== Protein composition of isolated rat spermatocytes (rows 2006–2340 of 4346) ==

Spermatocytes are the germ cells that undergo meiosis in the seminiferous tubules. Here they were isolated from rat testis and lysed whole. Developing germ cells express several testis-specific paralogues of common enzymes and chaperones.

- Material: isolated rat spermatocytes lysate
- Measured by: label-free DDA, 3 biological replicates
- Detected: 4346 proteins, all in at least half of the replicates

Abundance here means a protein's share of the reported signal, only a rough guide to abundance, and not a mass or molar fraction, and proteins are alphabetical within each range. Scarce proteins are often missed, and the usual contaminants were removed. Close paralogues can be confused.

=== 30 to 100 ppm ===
gene_name	name
Aasdhppt	L-aminoadipate-semialdehyde dehydrogenase-phosphopantetheinyl transferase
Abl2	Tyrosine-protein kinase
Acot8	Acyl-coenzyme A thioesterase 8
Acp2	Lysosomal acid phosphatase
Adad2	Adenosine deaminase domain-containing 2
Ak1	Adenylate kinase isoenzyme 1
Alb	Serum albumin
Aldh1l1	Cytosolic 10-formyltetrahydrofolate dehydrogenase
Ap2s1	AP-2 complex subunit sigma
Aprt	Adenine phosphoribosyltransferase
Aqp7	Aquaporin-7
Arfgap2	ADP-ribosylation factor GTPase-activating protein 2
Armc10	Armadillo repeat-containing protein 10
Asah1	Acid ceramidase
Atg3	Ubiquitin-like-conjugating enzyme ATG3
Atp6v0c	V-type proton ATPase 16 kDa proteolipid subunit c
Bbs1	Bardet-Biedl syndrome 1
Bcl2l13	BCL2-like 13
Bles03	UPF0696 protein C11orf68 homolog
Bpnt2	Golgi-resident adenosine 3',5'-bisphosphate 3'-phosphatase
CA123_RAT	UPF0587 protein C1orf123 homolog
Casp7	Caspase 7
Cbr1	Carbonyl reductase
Cbx5	Cbx5 protein
Ccdc40	Coiled-coil domain-containing 40
Ccdc6	Coiled-coil domain-containing 6
Cd47	Leukocyte surface antigen CD47
Cdc37l1	Hsp90 co-chaperone Cdc37-like 1
Cdyl	Chromodomain Y-like protein
Cep192	Uncharacterized protein
Cep41	Centrosomal protein of 41 kDa
Cep85	Centrosomal protein 85
Cetn1	Centrin 1
Cisd2	CDGSH iron sulfur domain 2
Cluap1	Clusterin-associated protein 1
Coasy	Coenzyme A synthase
Coil	p80 coilin
Coq3	Ubiquinone biosynthesis O-methyltransferase, mitochondrial
Cp	Ceruloplasmin
Csnk2a2	Casein kinase 2 alpha 2
Ctnnd1	Catenin (Cadherin associated protein), delta 1 (Predicted), isoform CRA_a
Cutc	CutC copper transporter
Dcaf1	Uncharacterized protein
Dctn5	Dynactin subunit 5
Ddb1	DNA damage-binding protein 1
Ddx39b	Spliceosome RNA helicase Ddx39b
Ddx6	DEAD-box helicase 6
Dhtkd1	2-oxoadipate dehydrogenase complex component E1
Dis3	Dis3 protein
Dnaaf3	Dynein assembly factor 3, axonemal
Dpp7	Dipeptidyl peptidase 2
Dvl2	Dishevelled segment polarity protein 2
Dynll1	Dynein light chain 1, cytoplasmic
Ece1	Endothelin-converting enzyme 1
Echdc1	Ethylmalonyl-CoA decarboxylase
Eea1	Early endosome antigen 1
Eif2s2	Eukaryotic translation initiation factor 2 subunit beta
Eif3j	Eukaryotic translation initiation factor 3 subunit J
Eml2	Echinoderm microtubule-associated protein-like 2
Enoph1	Enolase-phosphatase E1
Erap1	Endoplasmic reticulum aminopeptidase 1
Exoc1	Exocyst complex component 1
Fam169a	Family with sequence similarity 169, member A
Fam170b	Family with sequence similarity 170, member B
Fam188b	Family with sequence similarity 188, member B
Fbxo6	F-box only protein 6
Fkbp6	Inactive peptidyl-prolyl cis-trans isomerase FKBP6
Fryl	FRY-like transcription coactivator
Fsd1l	Fibronectin type III and SPRY domain-containing 1-like
Fuk	Fucokinase
Fxr1	RNA-binding protein FXR1
G3bp1	G3BP stress granule assembly factor 1
Galk2	N-acetylgalactosamine kinase
Glg1	Golgi apparatus protein 1
Glrx5	Glutaredoxin 5
Gmppb	GDP-mannose pyrophosphorylase B
Gnai2	Guanine nucleotide-binding protein G(i) subunit alpha-2
Gspt1	G1 to S phase transition 1
Gtf2a1l	General transcription factor 2A subunit 1-like
H1fx	H1 histone family, member X
Hdac1	Histone deacetylase 1
Heatr5b	HEAT repeat-containing 5B
Hint2	Histidine triad nucleotide binding protein 2 (Predicted), isoform CRA_a
Hint3	Histidine triad nucleotide-binding protein 3
Hipk4	Homeodomain-interacting protein kinase 4
Hnrnph3	Heterogeneous nuclear ribonucleoprotein H3
Hsd17b11	Estradiol 17-beta-dehydrogenase 11
Invs	Inversin
Itgav	Integrin subunit alpha V
Iws1	Protein IWS1 homolog
Kif22	Kinesin-like protein KIF22
Klhl10	Kelch-like protein 10
Knstrn	Small kinetochore-associated protein
Lcmt1	Leucine carboxyl methyltransferase 1
LOC100912585	Mitogen-activated protein kinase
LOC103694869	Isochorismatase domain-containing protein 1
LOC679894	Similar to THO complex subunit 2 (Tho2)
LOC688321	Similar to Lung carbonyl reductase
Lrch3	Leucine-rich repeats and calponin homology domain-containing 3
Lrrfip2	Leucine-rich repeat flightless-interacting protein 2
Lrrn4	Leucine-rich repeat neuronal 4
Lrwd1	Leucine-rich repeats and WD repeat domain-containing 1
Magea11	Melanoma antigen family A, 11
Map1s	Microtubule-associated protein 1S
Mccc1	Methylcrotonoyl-CoA carboxylase subunit alpha, mitochondrial
Mcts1	Malignant T-cell-amplified sequence
Mroh1	Maestro heat-like repeat family member 1
Mthfs	5-formyltetrahydrofolate cyclo-ligase
Mycbp	Myc-binding protein
Myh7b	Myosin heavy chain 7B
Ndufaf2	NADH:ubiquinone oxidoreductase complex assembly factor 2
Ndufaf7	Protein arginine methyltransferase NDUFAF7, mitochondrial
Nelfcd	Negative elongation factor complex member C/D
Nemf	Uncharacterized protein
Nit2	Omega-amidase NIT2
Nmt2	Glycylpeptide N-tetradecanoyltransferase
Nol8	Nucleolar protein 8
Npl	N-acetylneuraminate lyase
Nsmce2	E3 SUMO-protein ligase NSE2
Ntmt1	N-terminal Xaa-Pro-Lys N-methyltransferase 1
Nudt5	ADP-sugar pyrophosphatase
Numa1	Nuclear mitotic apparatus protein 1
Nup133	Nucleoporin 133
Nup210	Nuclear pore membrane glycoprotein 210
Osgep	tRNA N6-adenosine threonylcarbamoyltransferase
Otulin	LOC64038 protein
P97621	Polyubiquitin
Pak2	Serine/threonine-protein kinase PAK 2
Pald1	Phosphatase domain-containing, paladin 1
Pam16	Presequence translocase-associated motor 16 homolog
Parp1	Poly [ADP-ribose] polymerase 1
Pccb	Propionyl coenzyme A carboxylase, beta polypeptide
Pcyox1	Prenylcysteine oxidase 1
Pdha1l1	Pyruvate dehydrogenase E1 component subunit alpha
Pex1	Peroxisomal biogenesis factor 1
Pex3	Peroxisomal biogenesis factor 3
Pigt	Phosphatidylinositol glycan anchor biosynthesis, class T
Pih1d2	PIH1 domain-containing 2
Pin1	Peptidyl-prolyl cis-trans isomerase
Pithd1	PITH domain-containing 1
Poldip2	DNA polymerase delta-interacting protein 2
Ppif	Peptidyl-prolyl cis-trans isomerase F, mitochondrial
Ppp1r11	E3 ubiquitin-protein ligase PPP1R11
Ppp4r2	Ppp4r2 protein
Ppp6r1	Protein phosphatase 6, regulatory subunit 1
Ppp6r2	Protein phosphatase 6, regulatory subunit 2
Prpf6	Pre-mRNA-processing factor 6
Psme1	Proteasome (Prosome, macropain) activator subunit 1
Psme2	Proteasome activator complex subunit 2
Ptpn11	Tyrosine-protein phosphatase non-receptor type 11
Ptpn20	Tyrosine-protein phosphatase non-receptor type 20
Qrich1	Glutamine-rich 1
Rab28	Ras-related protein Rab-28
Rab5a	Ras-related protein Rab-5A
Ralgapb	Ral GTPase-activating protein subunit beta
Rbm27	RNA-binding motif protein 27
RGD1309995	WASH complex subunit 4
RGD1310335	Similar to RIKEN cDNA C330027C09
RGD1311703	Similar to sid2057p
RGD1562415	40S ribosomal protein S26
Rheb	GTP-binding protein Rheb
Rhpn2	Rhophilin, Rho GTPase binding protein 2 (Predicted)
Rnf2	E3 ubiquitin-protein ligase RING2
Rprd2	Regulation of nuclear pre-mRNA domain-containing 2
Rps2-ps6	RCG34378, isoform CRA_h
Rras2	RAS related 2
S100a11	Protein S100-A11
Sbno1	Protein strawberry notch homolog 1
Sdad1	Protein SDA1 homolog
Sec24c	SEC24 homolog C, COPII coat complex component
Sephs2	
Sept5	Platelet glycoprotein Ib beta chain
Slc25a1	Tricarboxylate transport protein, mitochondrial
Slc27a3	Solute carrier family 27 (Fatty acid transporter), member 3 (Predicted)
Slk	RCG57812, isoform CRA_b
Snap29	SNAP-29 protein
Snapin	SNARE-associated protein Snapin
Snd1	Staphylococcal nuclease domain-containing protein 1
Snrpa1	Small nuclear ribonucleoprotein polypeptide A'
Snrpg	RCG56468, isoform CRA_b
Spaca9	Sperm acrosome-associated protein 9
Spata6	RCG50182, isoform CRA_b
Spats1	Spermatogenesis-associated serine-rich protein 1
Spr	Sepiapterin reductase
Srrm5	Serine/arginine repetitive matrix 5
Stat3	Signal transducer and activator of transcription 3
Stx17	Syntaxin-17
Stx7	Syntaxin-7
Syne2	Uncharacterized protein
Tapt1	Transmembrane anterior posterior transformation 1
Tbc1d1	TBC1 domain family member 1
Tbl1xr1	Transducin (Beta)-like 1X-linked receptor 1 (Predicted)
Thumpd1	THUMP domain containing 1
Timm8a1	Uncharacterized protein
Tmem41b	Transmembrane protein 41B
Top2b	DNA topoisomerase 2
Tor1aip2	Torsin-1A-interacting protein 2
Tprn	Taperin
Traf2	Tnf receptor-associated factor 2
Trappc5	Similar to trafficking protein particle complex 5 (Predicted)
Ttc19	Tetratricopeptide repeat protein 19, mitochondrial
Ttc8	Uncharacterized protein
Ttll10	Protein polyglycylase TTLL10
Txn	Thioredoxin
U2af2	Similar to U2 (RNU2) small nuclear RNA auxiliary factor 2 isoform b
Ubap2	Ubiquitin-associated protein 2
Ube2d2	Ubiquitin-conjugating enzyme E2 D2
Ubl4a	Ubiquitin-like protein 4A
Ubqln3	Ubiquilin 3
Ubr5	E3 ubiquitin-protein ligase UBR5
Ubxn6	UBX domain protein 6
Use1	Use1 protein
Vps16	VPS16 CORVET/HOPS core subunit
Vps29	Vacuolar protein sorting-associated protein 29
Vps4b	Vacuolar protein sorting 4 homolog B
Vsig1	V-set and immunoglobulin domain-containing protein 1
Wdr60	WD repeat domain 60
Wdr63	WD repeat domain 63
Wdr92	RCG23253, isoform CRA_a
Xpnpep3	Probable Xaa-Pro aminopeptidase 3
Yap1	Transcriptional coactivator YAP1
Yif1a	Yip1 interacting factor homolog (S. cerevisiae)
Zc3h14	Zinc finger CCCH domain-containing protein 14
Zfp541	Zinc finger protein 541
Zmpste24	Zinc metallopeptidase STE24

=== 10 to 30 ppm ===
gene	name
Abhd6	Monoacylglycerol lipase ABHD6
Actl11	Actin-like 11
Actl7a	Actin-like protein 7A
Ada	Adenosine deaminase
Aldh3a2	Fatty aldehyde dehydrogenase
Aldh5a1	Aldehyde dehydrogenase family 5, subfamily A1
Alg2	ALG2, alpha-1,3/1,6-mannosyltransferase
Angel1	Protein angel homolog 1
Ankrd24	Ankyrin repeat domain 24
Apex1	DNA repair nuclease/redox regulator APEX1
Arsa	Arylsulfatase A
Arsb	Arylsulfatase B
Atg7	Ubiquitin-like modifier-activating enzyme ATG7
Atp2b4	Plasma membrane calcium-transporting ATPase 4
Atp5mf	ATP synthase F(0) complex subunit f, mitochondrial
Aup1	Lipid droplet-regulating VLDL assembly factor AUP1
Bag2	Bag2 protein
Bccip	BRCA2 and CDKN1A-interacting protein
Calu	Calumenin
Camlg	Guided entry of tail-anchored proteins factor CAMLG
Cat	Catalase
Ccdc186	Coiled-coil domain-containing 186
Cdk5rap2	CDK5 regulatory subunit-associated protein 2
Coq8a	Atypical kinase COQ8A, mitochondrial
Coro7	Coronin
Cpne1	Copine-1
Cpsf3	Cleavage and polyadenylation specificity factor 3, isoform CRA_a
Csnk2a1	Casein kinase II subunit alpha
Ctps1	CTP synthase
Cyfip1	Cytoplasmic FMR1 interacting protein 1 (Predicted)
Dazl	Deleted in azoospermia-like
Decr1	2,4-dienoyl-CoA reductase [(3E)-enoyl-CoA-producing], mitochondrial
Dhx58	DEXH-box helicase 58
Dnttip1	Deoxynucleotidyltransferase terminal-interacting protein 1
Dym	Dymeclin
Dyx1c1	Dyslexia susceptibility 1 candidate gene 1 protein homolog
Ebpl	Emopamil binding protein-like (Predicted), isoform CRA_a
Edf1	Endothelial differentiation-related factor 1
Eif3d	Eukaryotic translation initiation factor 3 subunit D
Ergic1	Endoplasmic reticulum-golgi intermediate compartment 1
Exoc7	Exocyst complex component 7
Flii	FLII, actin-remodeling protein
Gabpa	GA repeat binding protein, alpha (Predicted)
Gosr2	Golgi SNAP receptor complex member 2
Hk2	Hexokinase-2
Il4i1	Amine oxidase
Ilvbl	IlvB (Bacterial acetolactate synthase)-like (Predicted), isoform CRA_c
Inha	Inhibin alpha chain
Inpp5a	Inositol polyphosphate-5-phosphatase A
Kyat1	Cysteine conjugate-beta lyase 1, isoform CRA_a
Limch1	LIM and calponin homology domains 1
Lin7a	Protein lin-7 homolog A
LOC100911130	Mitochondrial import inner membrane translocase subunit TIM17
LOC100912604	Spermidine synthase
LOC102551929	Melanoma-associated antigen G1-like
LOC103692171	Glucosidase 1
Lsm14b	LSM family member 14B
Lsm3	LSM3 homolog, U6 small nuclear RNA and mRNA degradation-associated
Lyar	Cell growth-regulating nucleolar protein
Mavs	Mitochondrial antiviral-signaling protein
Mcam	Cell surface glycoprotein MUC18
Mcm5	DNA helicase
Meioc	Meiosis-specific with coiled-coil domain
Mrpl15	Mitochondrial ribosomal protein L15
Mtor	Serine/threonine-protein kinase mTOR
Nipbl	NIPBL, cohesin loading factor
Nme5	NME/NM23 family member 5
Numb	Protein numb homolog
Pam	Peptidylglycine alpha-amidating monooxygenase
Pcca	Propionyl-CoA carboxylase alpha chain, mitochondrial
Pck2	Pck2 protein
Plekha5	Pleckstrin homology domain-containing A5
Pmm2	Phosphomannomutase
Ppp1ca	Serine/threonine-protein phosphatase PP1-alpha catalytic subunit
Ppp1cc	Serine/threonine-protein phosphatase
Ppp1r12c	Protein phosphatase 1, regulatory subunit 12C
Prcc	Papillary renal cell carcinoma (Translocation-associated) (Predicted)
Prmt1	Protein arginine N-methyltransferase 1
Prss45	Inactive serine protease 45
Ptms	Parathymosin
Rab24	Max dimerization protein 3
Ralgapa1	Ral GTPase-activating protein subunit alpha-1
Rbm15	RCG28930, isoform CRA_b
RGD1305350	Similar to RIKEN cDNA 2510039O18
Rps6ka3	Ribosomal protein S6 kinase
Rragc	Ras-related GTP binding C
Senp3	SUMO/sentrin specific peptidase 3
Sf3a2	Splicing factor 3A subunit 2
Sf3a3	Splicing factor 3a, subunit 3
Sh3bgrl3	SH3 domain-binding glutamic acid-rich-like protein 3
Smpdl3b	Sphingomyelin phosphodiesterase, acid-like 3B
Snrpd2	Small nuclear ribonucleoprotein Sm D2
Snrpd3	RCG60635, isoform CRA_b
Spag9	Sperm-associated antigen 9
Spast	Spastin
Srgap2	SLIT-ROBO Rho GTPase-activating protein 2
Stxbp2	Syntaxin binding protein 2, isoform CRA_b
Tiprl	TIP41-like protein
Tmem126a	Transmembrane protein 126A
Tra2b	Transformer-2 protein homolog beta
Trappc1	Trafficking protein particle complex subunit 1
Trim32	Tripartite motif protein 32
Tsg101	Tumor susceptibility gene 101 protein
Txndc9	Thioredoxin domain containing 9
Uap1	UDP-N-acetylglucosamine pyrophosphorylase 1
Uggt1	UDP-glucose:glycoprotein glucosyltransferase 1
Usp39	Ubiquitin specific protease 39 (Predicted), isoform CRA_b
Vps11	Vps11 protein
Vps4a	Vacuolar protein sorting-associated protein 4A
Wdr11	WD repeat domain 11